Os04g0119400 Pyruvate dehydrogenase E1 component subunit alpha-3, chloroplastic in Oryza sativa

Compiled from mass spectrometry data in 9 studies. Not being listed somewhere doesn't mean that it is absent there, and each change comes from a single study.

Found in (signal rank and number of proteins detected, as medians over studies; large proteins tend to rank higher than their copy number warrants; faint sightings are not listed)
- shoot	#540 of 4300 (1 study)
- shoot (Oryza sativa with Rhizoctonia solani)	#600 of 4300 (1 study)
- leaf	#1100 of 6800 (6 studies, 640 to 3500)
- seedling	#920 of 4200 (1 study)
- seed	#1300 of 6000 (1 study)
- anther	#800 of 1700 (1 study)
- leaf (Oryza sativa with Magnaporthe oryzae)	#1100 of 2300 (1 study)